# Homo sapiens ZBTB1 Zinc finger and BTB domain-containing protein 1

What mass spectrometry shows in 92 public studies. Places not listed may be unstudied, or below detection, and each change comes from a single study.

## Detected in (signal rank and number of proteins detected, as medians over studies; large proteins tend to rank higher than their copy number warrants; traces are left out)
decidua [#420 of 1900 (1 study)]
soleus muscle [#1600 of 5800 (1 study)]
KBM-7 cells [#2400 of 7500 (1 study)]
SK-MEL-147 cells [#3100 of 8000 (1 study)]
mesenchymal stem cells [#3000 of 6800 (1 study)]
LM2 cells [#3200 of 7400 (1 study)]
NCI-H1975 cells [#3300 of 7900 (1 study)]
NCI-H2030 cells [#3300 of 7900 (1 study)]
embryoid bodies [#3200 of 7200 (1 study)]
LPS141 cells [#3400 of 8200 (1 study)]
PANC-1 cells [#3900 of 8600 (1 study)]
skin-derived mast cells [#2700 of 4100 (1 study)]
SK-MEL-2 cells [#3800 of 8000 (1 study)]
BLM cells [#3700 of 7700 (1 study)]
EBC-1 cells [#3600 of 7100 (1 study)]
RC-K8 cells [#4000 of 7800 (1 study)]
cultured breast cell line [#3900 of 6900 (1 study)]
THP-1 macrophages [#3500 of 5600 (1 study)]
JJN-3 cells [#4300 of 8400 (1 study)]
TEX cells [#3900 of 6800 (1 study)]
Jurkat cells [#4200 of 7600 (2 studies, 4000 to 4300)]
SNU-C5 cells (Homo sapiens with Escherichia coli) [#4600 of 9100 (1 study)]
SNU-C5 cells [#4400 of 8000 (1 study)]
K562 cells [#4300 of 7500 (1 study)]
SW480 cells [#4500 of 7900 (1 study)]
NCI-H929 cells [#4700 of 8500 (1 study)]
fibroblasts (Homo sapiens with Murine respirovirus) [#4400 of 7300 (1 study)]
SW620 cells [#4700 of 7900 (1 study)]
metastatic pancreatic ductal adenocarcinoma tumor [#4400 of 7000 (1 study)]
MDA-MB-231 cells [#5100 of 9300 (5 studies, 3500 to 6400)]
foreskin fibroblasts [#4500 of 7200 (1 study)]
fibroblasts [#4600 of 7300 (1 study)]
TIG-3 cells [#4400 of 6700 (1 study)]
mesangial cells [#4500 of 6800 (1 study)]
THP-1 cells [#4200 of 6000 (1 study)]
Flp-In T-REx 293 cells [#5000 of 8300 (1 study)]
iPSC-derived midbrain progenitor cells [#4500 of 6700 (1 study)]
A431 cells [#5000 of 7900 (1 study)]
HT-1080 cells [#5200 of 8500 (2 studies, 5100 to 5300)]
Merkel cell carcinoma xenograft tumor (Homo sapiens with Mus musculus) [#5900 of 11000 (1 study)]
PC-3 cells [#5600 of 9000 (1 study)]
cancer cell lines [#5000 of 7300 (1 study)]
MD55A3 cells [#5200 of 7700 (1 study)]
LS180 cells [#6200 of 11000 (1 study)]
NALM-6 cells [#5300 of 8100 (1 study)]
KYSE-270 cells [#5400 of 8300 (1 study)]
LP-1 cells [#5400 of 8100 (1 study)]
SEM cells [#5400 of 8100 (1 study)]
OPM-2 cells [#5400 of 8100 (1 study)]
Huh7 cells [#6300 of 11000 (1 study)]
U2OS cells [#5500 of 8000 (1 study)]
HepG2 cells [#5700 of 8200 (1 study)]
HEK293 cells [#5800 of 8700 (3 studies, 2300 to 7000)]
SK-MEL-28 cells [#6500 of 11000 (1 study)]
HaCaT cells [#5800 of 8400 (1 study)]
HCT116 cells [#6600 of 11000 (1 study)]
MCF7 cells [#5800 of 8300 (3 studies, 3700 to 6200)]
1321N1 cells [#6600 of 11000 (1 study)]
D283 Med cells [#6300 of 9600 (1 study)]
SH-SY5Y cells [#6300 of 9400 (1 study)]
iPSC-derived cardiomyocytes [#7000 of 11000 (1 study)]
NCI-H660 cells [#6500 of 9500 (1 study)]
MDA-MB-468 cells [#7100 of 11000 (1 study)]

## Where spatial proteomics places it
nucleus [U2OS cells, NCI-H1568 cells, NCI-H1975 cells, NCI-H2009 cells, HEK293 cells]

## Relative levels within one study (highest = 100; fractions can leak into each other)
CAL-51 cells 100, MCF7 cells 78, HCC1143 cells 76, SUM149PT cells 72, down to T47D cells 45
embryoid bodies 100, induced pluripotent stem cells 68, foreskin fibroblasts 54
U2OS cells 100, RPE1 cells 85, HCT116 cells 71, HEK293T cells 55
K562 cells 100, SK-MEL-147 cells 97, NCI-H1975 cells 90, NCI-H2030 cells 89, down to A431 cells 35

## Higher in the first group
embryoid bodies vs iPSCs, in embryoid bodies differentiated from human hi12 iPSCs vs human hi12 induced pluripotent stem cells: 1.4x (n=3)
chronic heat stress 39 °C for 1 day vs 37 °C, wild type, in human HEK293T cells: 1.7x (n=3)
MG132 vs DMSO in complete medium, in human HEK293T cells: 1.5x (n=4)
MG132 (from 2 h after infection) vs no MG132, in vaccinia virus infection at 12 h, in human HFFF-TERT fibroblasts: 2x (n=3)
8 uM Bortezomib (4 h) vs untreated, proliferative cells, in human IMR90 lung fibroblasts: 2x (n=4)
8 uM Bortezomib (4 h) vs untreated, senescent cells, in human IMR90 lung fibroblasts: 2x (n=4)
day 9 of differentiation vs day 0 iPSCs, in human Ff-I01 iPSCs differentiated into hepatocyte-like cells in 2D culture: 2.1x (n=3)
day 11 of differentiation vs day 0 iPSCs, in human Ff-I01 iPSCs differentiated into hepatocyte-like cells in 2D culture: 1.8x (n=3)
activation for 6 h vs unstimulated, in human Jurkat T cells: 1.7x (n=3)
activation for 18 h vs unstimulated, in human Jurkat T cells: 2x (n=3)
large cell neuroendocrine carcinoma vs adenocarcinoma, in early-stage non-small cell lung cancer tumours: 1.3x (n=10)
METTL1 knockout vs control, in human prostate cancer cell line clones edited with CRISPR-Cas9: 32x (n=8)
olaparib vs DMSO, both ARH3 knockout with 90 min H2O2, in chromatin fraction of human U2OS ARH3 knockout cells: 1.7x (n=4)
1 nM R1881 for 14 h vs DMSO, in human VCaP prostate cancer cells after 2 days in hormone-deprived medium: 1.6x (n=3)

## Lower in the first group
14 days of differentiation (PBS) vs undifferentiated, in human neural stem cells differentiated in culture for 14 days vs human neural stem cells in culture: 1.7x (n=3)
menadione vs untreated, in human DU145 prostate cancer cells: 1.8x (n=4)
CC-885 (1 µM, 24 h) vs DMSO, in human HEK293 cells: 1.3x (n=3)
induced hepatocytes vs iPSCs, both control, in induced hepatocytes differentiated from human iPSCs in culture vs human induced pluripotent stem cells: quantified only in iPSC control (n=5)
day 7 of neuronal induction vs undifferentiated iPSCs, in human iPSC-derived cells carrying doxycycline-inducible NGN2, cultured feeder-free: quantified only in iPSC (n=3)
day 14 of neuronal induction vs undifferentiated iPSCs, in human iPSC-derived cells carrying doxycycline-inducible NGN2, cultured feeder-free: quantified only in iPSC (n=3)
day 7 of neuronal differentiation vs undifferentiated iPSCs, in human KOLF2.1J iPSCs differentiated into neurons in culture: 5.3x (n=5)
differentiation day 4 (96 h) vs proliferating myoblasts (day -1), in immortalized human KM155C25 skeletal muscle satellite cells: 1.4x (n=3)
compound T (48 h) vs DMSO, in human LNCaP cells: 1.6x (n=3)
co-culture with neural progenitor cells vs spheroids alone, in human MCF-7 breast cancer cells FACS-sorted from 3D spheroids: 1.5x (n=4)
tamoxifen-resistant (TAMR) vs parental, both serum-starved and unstimulated, in human MCF7 breast cancer cells: 1.6x (n=3)
tamoxifen-resistant (TAMR) cells with 4-hydroxytamoxifen vs parental cells in normal medium, in human MCF7 breast cancer cells: 1.5x (n=3)
ALKAL2 with lorlatinib vs ALKAL2 alone, 24 h, in human NB1 neuroblastoma cells: 1.4x (n=2)
PRLX-93936 (500 nM, 10 h) vs DMSO, in human PANC-1 pancreatic cancer cells: 1.8x (n=3)
differentiation for 10 days vs undifferentiated, wild type, in human SH-SY5Y neuroblastoma cells: 1.7x (n=3)
2% DMSO vs N2B27 medium without DMSO, in human naive pluripotent stem cells differentiated in 2D culture toward trophectoderm: 1.8x

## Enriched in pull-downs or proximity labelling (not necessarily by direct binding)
anti-SND1 pull-down vs IgG, uninfected cells, in co-immunoprecipitations from human A549-ACE2 cells: 2.9x (n=2)
anti-SND1 pull-down vs IgG, SARS-CoV-2 infected cells, in co-immunoprecipitations from human A549-ACE2 cells: 3.1x (n=2)
guanidine-extracted ECM-enriched fraction vs tissue lysis buffer soluble fraction, in engineered vascular tissues (fibrin-based 3D hydrogels) from primary human aortic smooth muscle cells, deglycosylated: 7.6x (n=7)
EED pull-down vs IgG control, cycling cells, in anti-EED pull-downs from human fibroblasts vs anti-IgG pull-downs from human fibroblasts: quantified only in Cycling EED (n=3)
EYA4-APEX vs cytosolic APEX, in APEX proximity-labelling streptavidin pull-downs from human HEK293 cells expressing mu-opioid receptor: 5.5x (n=3)
BirA*-LSD1 pull-down vs BirA*-NLS, in streptavidin pull-downs from human HEK293T cells transiently expressing BirA* fusion proteins: quantified only in LSD1 bait (n=3)
BirA*-CoREST1 pull-down vs BirA*-NLS, in streptavidin pull-downs from human HEK293T cells transiently expressing BirA* fusion proteins: quantified only in CoREST1 bait (n=3)
BirA*-PHF21A pull-down vs BirA*-NLS, in streptavidin pull-downs from human HEK293T cells transiently expressing BirA* fusion proteins: quantified only in PHF21A bait (n=3)
GFP-TRIB3 pull-down vs GFP alone, in anti-GFP pull-downs from human HEK293T cells transiently expressing GFP-fusion proteins: quantified only in TRIB3 WT (n=3)
GFP-TRIB3 C-terminal deletion pull-down vs GFP alone, in anti-GFP pull-downs from human HEK293T cells transiently expressing GFP-fusion proteins: quantified only in TRIB3 dC (n=3)
ZNF746 miniTurbo pull-down (DMSO) vs NLS-miniTurbo control, in streptavidin pull-downs of biotinylated proteins from human HEK293T cells expressing miniTurbo fusions: quantified only in ZNF746 DMSO (n=3)
C/EBPα p30-BirA vs BirA alone, in neutravidin pull-downs of biotinylated proteins from human NB4 cells expressing BirA ligase: quantified only in p30-BirA (n=4)
TurboID-TRIM52 pull-down vs TurboID-EGFP pull-down, both untreated, in streptavidin pull-downs of biotinylated proteins from human RKO cells expressing TurboID-TRIM52 vs streptavidin pull-downs of biotinylated proteins from human RKO cells expressing TurboID-EGFP: 5.9x (n=3)
TurboID-TRIM52 pull-down vs TurboID-EGFP pull-down, both with epoxomicin, in streptavidin pull-downs of biotinylated proteins from human RKO cells expressing TurboID-TRIM52 vs streptavidin pull-downs of biotinylated proteins from human RKO cells expressing TurboID-EGFP: 3.1x (n=3)
MCL1 pull-down vs control IgG, in control siRNA cells, in immunoprecipitates from human U2OS cells: quantified only in MCL1 IP, control siRNA (n=3)
MCL1 pull-down vs control IgG, in HUWE1 siRNA cells, in immunoprecipitates from human U2OS cells: quantified only in MCL1 IP, HUWE1 knockdown (n=3)

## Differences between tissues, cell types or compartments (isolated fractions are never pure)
nucleus vs cytosol, resting cells, in Homo sapiens CD4+ T cells: 9x higher (n=3)
nuclear vs cytoplasmic fraction, mock-infected, in Homo sapiens foreskin fibroblasts: quantified only in Nucleus mock (n=3)

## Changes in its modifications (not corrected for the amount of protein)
K271 acetylation (Q9Y2K1): MS-275 (3 µM, 24 h) vs untreated, in human HAP1 cells: 1.4x lower (n=3)
S301 phosphorylation (Q9Y2K1): 30 min anti-IgM stimulation vs unstimulated, both with DMSO solvent, in human BL-2 Burkitt lymphoma cells: 1.8x higher (n=2)
S305 phosphorylation (Q9Y2K1): 10% serum (10 min) vs untreated, in human HaCaT cells: 7.8x higher (n=4)
S305 phosphorylation (Q9Y2K1): DYRK1B-SFB overexpression (doxycycline, 36 h) vs DYRK1B control line, in human RPE1 epithelial cells: 1.3x higher (n=2)
S393 phosphorylation (Q9Y2K1): 30 min anti-IgM stimulation vs unstimulated, both with DMSO solvent, in human BL-2 Burkitt lymphoma cells: 2.6x higher (n=2)
S393 phosphorylation (Q9Y2K1): 10% serum (10 min) vs untreated, in human HaCaT cells: 9.4x higher (n=4)
S393 phosphorylation (Q9Y2K1): 10% serum (10 min) vs untreated, in human MIA PaCa-2 cells: 2.4x higher (n=4)
T306 phosphorylation (Q9Y2K1): 30 min anti-IgM stimulation vs unstimulated, both with DMSO solvent, in human BL-2 Burkitt lymphoma cells: 4.3x higher (n=2)